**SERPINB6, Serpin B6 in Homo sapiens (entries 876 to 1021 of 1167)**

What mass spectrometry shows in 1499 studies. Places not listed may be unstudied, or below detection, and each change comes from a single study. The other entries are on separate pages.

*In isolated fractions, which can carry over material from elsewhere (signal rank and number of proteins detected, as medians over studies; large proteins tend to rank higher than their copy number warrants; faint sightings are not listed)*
• MDA-MB-231 cells, extracellular vesicles [#260 of 1600 (2 studies, 220 to 300)]
• spinal cord, synaptoneurosomes [#510 of 5500 (1 study)]
• kidney machine perfusate, depleted of abundant proteins [#170 of 600 (1 study)]
• trophectoderm stem cells, extracellular vesicles [#340 of 2300 (1 study)]
• glioblastoma cells, culture medium [#340 of 2300 (2 studies, 300 to 380)]
• AsPC-1 cells, culture medium [#260 of 1300 (1 study)]
• stem cells from human exfoliated deciduous teeth, culture medium [#340 of 2100 (1 study)]
• H522 cells, culture medium [#260 of 1300 (1 study)]
• SiHa cells, cytoplasm [#350 of 2200 (1 study)]
• pancreatic stellate cells, culture medium [#350 of 2100 (1 study)]
• HCC4018 cells, culture medium [#300 of 1500 (1 study)]
• K562 cells, lysosomes [#470 of 3700 (1 study)]
• MIA PaCa-2 cells, culture medium [#400 of 2600 (2 studies, 300 to 490)]
• HCT116 cells, culture medium [#390 of 2400 (2 studies, 380 to 410)]
• neutrophils, cytosol [#310 of 1500 (1 study)]
• PC-3 cells, extracellular vesicles [#490 of 3600 (1 study)]
• amniotic fluid, extracellular vesicles [#520 of 4100 (2 studies, 480 to 560)]
• COLO 205 cells, culture medium [#400 of 2200 (1 study)]
• THP-1 cells, culture medium [#370 of 2000 (1 study)]
• fibroblasts, culture medium [#350 of 1700 (1 study)]
• MCF10A cells, extracellular vesicles [#380 of 2100 (1 study)]
• PANC-1 cells, culture medium [#400 of 2200 (2 studies, 290 to 510)]
• IMR-90 cells, soluble fraction [#720 of 7100 (1 study)]
• H1975 cells, culture medium [#300 of 1200 (1 study)]
• HBEC34-KT cells, culture medium [#330 of 1400 (1 study)]
• HNSCC cell lines, culture medium [#490 of 3000 (1 study)]
• BEAS-2B cells, cytoplasm [#570 of 3800 (1 study)]
• LNCaP cells, extracellular vesicles [#570 of 3800 (1 study)]
• PANC-1 cells, extracellular vesicles [#470 of 2500 (1 study)]
• MDA-MB-231 cells, culture medium [#480 of 2700 (3 studies, 320 to 540)]
• HEK293F cells, cytosol [#500 of 2900 (1 study)]
• K562 cells, lysosomal insoluble fraction [#590 of 3600 (1 study)]
• MDA-MB-468 cells, culture medium [#480 of 2400 (1 study)]
• aorta, whole extract [#440 of 2000 (1 study)]
• pancreatic cancer cell lines, cell surface [#600 of 3600 (1 study)]
• aorta, anion exchange late peak [#350 of 1200 (1 study)]
• SUIT-2 cells, culture medium [#450 of 1900 (1 study)]
• HCT116 cells, cytoplasm [#570 of 3000 (2 studies, 350 to 790)]
• brain microvascular endothelial cells, culture medium [#440 of 1700 (1 study)]
• white matter, extracellular vesicles [#640 of 3500 (1 study)]
• HT-29 cells, extracellular vesicles [#520 of 2300 (1 study)]
• Caco-2 cells, culture medium [#500 of 2100 (2 studies, 370 to 620)]
• pancreatic cancer cells, culture medium [#400 of 1300 (1 study)]
• appendix, lysosome-enriched fraction [#520 of 2100 (1 study)]
• brain white matter, myelin [#770 of 4600 (1 study)]
• 3D bone model, culture medium [#540 of 2300 (1 study)]
• platelets, secretome [#500 of 1900 (1 study)]
• umbilical vein endothelial cells, mitochondria (Homo sapiens with Acinetobacter baumannii) [#590 of 2600 (1 study)]
• keratinocytes, culture medium [#480 of 1600 (1 study)]
• iPSC-derived astrocytes, extracellular vesicles [#720 of 3600 (1 study)]
• HEK293 cells, cytosol [#710 of 3500 (1 study)]
• vascular smooth muscle cells, extracellular vesicles [#750 of 3900 (1 study)]
• U937 cells, culture medium [#560 of 2100 (1 study)]
• BxPC-3 cells, culture medium [#650 of 2600 (1 study)]
• LoVo cells, extracellular vesicles [#580 of 2000 (1 study)]
• blood plasma, extracellular vesicles [#700 of 2700 (2 studies, 660 to 740)]
• MDS-L cells, nucleus [#700 of 2400 (1 study)]
• blood plasma, depleted of abundant proteins [#810 of 3100 (2 studies, 380 to 1200)]
• K562 cells, NP-40-soluble fraction [#1100 of 5400 (1 study)]
• A549 cells, early endosomes (Homo sapiens with Influenza A virus) [#1300 of 7400 (1 study)]
• KM12L4a cells, culture medium [#780 of 2700 (1 study)]
• iPSC-derived astrocytes, culture medium [#840 of 3100 (1 study)]
• ascites, extracellular vesicles [#820 of 2900 (1 study)]
• iPSC-derived astrocytes, extracellular vesicles (Homo sapiens with JC polyomavirus) [#940 of 3600 (1 study)]
• Huh7 cells, cytoplasm [#1200 of 5700 (1 study)]
• iPSC-derived cardiac fibroblast matrix, decellularized extracellular matrix [#1200 of 5700 (1 study)]
• naive pluripotent stem cells, chromatin [#1300 of 5600 (1 study)]
• HEK293 cells, soluble fraction [#1100 of 4300 (1 study)]
• angular gyrus, sarkosyl-insoluble fraction [#1900 of 7500 (1 study)]
• LAPC-4 cells, extracellular vesicles [#1600 of 5600 (1 study)]

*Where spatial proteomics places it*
• cytosol [U2OS cells, NCI-H2009 cells, Flp-In 293 cells, HEK293 cells, SGBS adipocytes, SGBS preadipocytes, iNeurons, HaCaT cells, iPSC-CMs, CFBE41o- cells, A549 cells]

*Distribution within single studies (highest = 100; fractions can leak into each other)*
• prostate cancer cell lines 100, thyroid cancer cells 73, stomach cancer cell lines 69, biliary tract cancer cell lines 69, down to haematopoietic and lymphoid cancer cell lines 22
• SUM149PT cells 100, HCC38 cells 77, HCC1419 cells 76, MDA-MB-157 cells 75, down to CAL-51 cells 29
• MDA-MB-231 cells 100, MDA-MB-468 cells 61, MDA-MB-453 cells 60, HCC1937 cells 45, down to HCC1599 cells 35
• Kupffer cells 100, liver sinusoidal endothelial cells 67, hepatic stellate cells 56, hepatocytes 4
• foreskin fibroblasts 100, induced pluripotent stem cells 17, embryoid bodies 15
• HT-29 cells 100, RKO cells 79, induced pluripotent stem cells 29
• foreskin fibroblasts 100, embryoid bodies 40, embryonic stem cells 24
• foreskin fibroblasts 100, embryoid bodies 31, embryonic stem cells 27
• SET-2 cells 100, ME-1 cells 85, Kasumi-1 cells 44, OCI-AML5 cells 43, down to HL-60 cells 1
• SK-MEL-1 cells 100, A375 cells 96, G-361 cells 64, RPMI-7951 cells 61, down to SK-MEL-3 cells 18
• RPMI-8402 cells 100, HAL-01 cells 91, NALL-1 cells 85, Kasumi-2 cells 76, down to MOLT-17 cells 11
• TT cells 100, KYSE-270 cells 56, SU.86.86 cells 46, COR-L24 cells 27
• MIA PaCa-2 cells 100, PL45 cells 83, AsPC-1 cells 52, Hs 766T cells 40
• foreskin fibroblasts 100, 2102Ep cells 31, embryonic stem cells 15
• HFE cells 100, MKN cells 80, NUGC cells 22
• HUVEC 100, iPSC-derived endothelial cells 83, induced pluripotent stem cells 6
• fractions of trophectoderm stem cells: extracellular vesicles 100, whole 50, nanovesicles 6
• RPE1 cells 100, HCT116 cells 70, HEK293T cells 48, U2OS cells 39
• SNU-387 cells 100, PLC/PRF/5 cells 56, SNU-182 cells 40, HLF cells 37, down to HuH-6 cells 8
• NCI-H1975 cells 100, K562 cells 96, NCI-H2030 cells 80, A431 cells 69, down to Jurkat cells 8
• Panc 10.05 cells 100, MIA PaCa-2 cells 49, SW1990 cells 47, HPAC cells 45, down to AsPC-1 cells 31
• GAMG cells 100, LNCaP cells 97, K562 cells 57, MCF7 cells 50, down to Jurkat cells 2
• SNU-387 cells 100, PLC/PRF/5 cells 57, SNU-182 cells 40, HLF cells 37, down to Huh-6 cells 8
• SH-SY5Y cells 100, NLF cells 55, NBL-S cells 50
• SK-OV-3 cells 100, OVSAHO cells 64, KURAMOCHI cells 59, JHOC-5 cells 44, down to IGROV1 cells 20
• fractions of neural stem cells: cytosol 100, whole 66, nucleus 29
• MOLM-16 cells 100, K562 cells 81, NOMO-1 cells 43
• MDA-MB-231 cells 100, MCF10A cells 44, BT-549 cells 44
• terminal ileum 100, distal colon 61, proximal colon 49
• fractions of aorta: anion exchange early peak 100, anion exchange late peak 96, whole extract 37
• fractions of MDA-MB-231 cells: large extracellular vesicles 100, motile vesicles 68, blebbisomes 43, small extracellular vesicles 32

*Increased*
• 22Rv1 prostate cancer cells vs benign RWPE-1 cells, both in MEM — human 22Rv1 prostate cancer cells vs human RWPE-1 benign prostate epithelial cells — 4.9x (n=3)
• Entamoeba histolytica infection vs uninfected — 3D intestinal tissue model of human colon — 3.4x (n=3)
• doxycycline-induced EWSR1-FLI1 knockdown vs untreated — human A673 Ewing sarcoma cells with doxycycline-inducible EWSR1-FLI1 shRNA — 1.6x (n=3)
• activated platelet-rich plasma vs platelet-poor plasma — blood plasma fractions of elderly patients after depletion of abundant proteins — 7.3x (n=32)
• SARS-CoV-2 infection (24 h) vs mock — human Calu-3 cells — 1.4x (n=3)
• day 120 vs day 0 of differentiation — human cerebral organoids derived from stem cells — 1.8x (n=4)
• doxycycline-induced EWSR1-ERG knockdown vs untreated — human CHLA-25 Ewing sarcoma cells with doxycycline-inducible EWSR1-ERG shRNA — 1.9x (n=3)
• differentiated cells vs stem cells — differentiated epithelial cells of human colon organoids grown in vitro vs stem cells of human colon organoids grown in vitro — 1.8x (n=3)
• L37AY40A mutant anastellin (30 µM, 24 h) vs untreated — conditioned basal media from primary human coronary artery smooth muscle cells — 1.8x (n=3)
• Torin vs DMSO — cultured human cells (FamC set) — 1.3x (n=4)
• 30 days of differentiation vs undifferentiated stem cells — human neocortex-derived neuroepithelial stem cell cultures — 2.1x (n=3)
• 60 days of differentiation vs undifferentiated stem cells — human neocortex-derived neuroepithelial stem cell cultures — 1.6x (n=3)
• 120 days of differentiation vs undifferentiated stem cells — human neocortex-derived neuroepithelial stem cell cultures — 1.8x (n=2)
• 3D bioreactor vs 2D plate culture, exomeres — conditioned medium of human DiFi colorectal cancer cells — 7.1x (n=3)
• embryoid body differentiation vs undifferentiated stem cells — embryoid bodies differentiated from human H9 embryonic stem cells vs human H9 embryonic stem cells — 1.6x (n=3)
• Barrett's esophagus vs normal esophagus — esophageal biopsies from humans — 2.6x (n=5)
• doxycycline-induced EWSR1-FLI1 knockdown vs untreated — human EW-1 Ewing sarcoma cells with doxycycline-inducible EWSR1-FLI1 shRNA — 1.5x (n=3)
• gefitinib-resistant HCC827/GR vs parental HCC827 — human HCC827 lung adenocarcinoma cells — 2.3x (n=3)
• MRPS27 knockout vs wild type — human HEK293 cells — 1.7x (n=4)
• hypoxia (1% O2, 1 week) vs normoxia (21% O2) — human HEK293 wild-type cells — 1.6x (n=3)
• cysteine-free medium vs complete medium (24 h) — human HEK293T cells — 1.7x (n=4)
• MG132 vs DMSO in cysteine-free medium — human HEK293T cells — 1.7x (n=4)
• day 12 of hepatogenic differentiation vs day 0 undifferentiated — human induced pluripotent stem cells undergoing hepatogenic differentiation — 3.3x (n=4)
• day 12 of HC3X differentiation vs day 0 undifferentiated — human induced pluripotent stem cells undergoing hepatogenic differentiation — 4.7x (n=4)
• day 20 of HC3X differentiation vs day 0 undifferentiated — human induced pluripotent stem cells undergoing hepatogenic differentiation — 3.9x (n=4)
• HNF4A DNA-binding domain deletion vs wild type, at day 9 — hepatic progenitor cells (day 9 of differentiation) derived from human embryonic stem cells — 2.1x (n=4)
• HNF4A SUMO consensus motif mutant (K365R, D367A) vs wild type, at day 9 — hepatic progenitor cells (day 9 of differentiation) derived from human embryonic stem cells — 1.9x (n=4)
• PSTK knockout vs wild type — human HT-1080 cells — 1.6x (n=5)
• PSTK knockout vs wild type, both treated with BSO — human HT-1080 cells — 1.6x (n=5)
• PHD2 and GSTP1 double knockout vs control — human HT29 colorectal cancer cells — 1.7x (n=3)
• Zika virus infection vs mock, in empty-vector control cells — human Huh7.5 hepatoma cells transduced with lentivirus — 2x (n=4)
• dengue virus 2 infection vs mock, in empty-vector control cells — human Huh7.5 hepatoma cells transduced with lentivirus — 2.1x (n=5)
• induced hepatocytes vs iPSCs, both control — induced hepatocytes differentiated from human iPSCs in culture vs human induced pluripotent stem cells — 3.5x (n=5)
• Ngn2-induced neurons (18 days) vs hiPSCs — human hiPSC-derived Ngn2-induced neurons vs human hiPSCs — 6x (n=2)
• day 60 vs day 5 of maturation, cTnC D65A mutant — human iPSC-derived cardiomyocytes — 2x (n=3)
• iPSC-derived endothelial cells (day 21) vs undifferentiated iPSCs — human iPSC-derived endothelial cells vs human induced pluripotent stem cells — 14x (n=3)
• day 17 of differentiation vs day 0 — human induced pluripotent stem cells differentiated into keratinocytes in culture — 1.8x (n=5)
• day 4 of differentiation vs day 0 iPSCs — human Ff-I01 iPSCs differentiated into hepatocyte-like cells in 2D culture — 2.7x (n=2)
• day 7 of differentiation vs day 0 iPSCs — human Ff-I01 iPSCs differentiated into hepatocyte-like cells in 2D culture — 2.3x (n=3)
• day 11 of differentiation vs day 0 iPSCs — human Ff-I01 iPSCs differentiated into hepatocyte-like cells in 2D culture — 2.2x (n=3)
• day 13 of differentiation vs day 0 iPSCs — human Ff-I01 iPSCs differentiated into hepatocyte-like cells in 2D culture — 1.7x (n=3)
• day 21 of differentiation vs day 0 iPSCs — human Ff-I01 iPSCs differentiated into hepatocyte-like cells in 2D culture — 1.7x (n=3)
• basal-out suspension culture vs Matrigel culture, both in differentiation medium for 6 days — human jejunal enteroids derived from adult stem cells — 2.7x (n=4)
• apical-out suspension culture vs Matrigel culture, both in differentiation medium for 6 days — human jejunal enteroids derived from adult stem cells — 3.1x (n=4)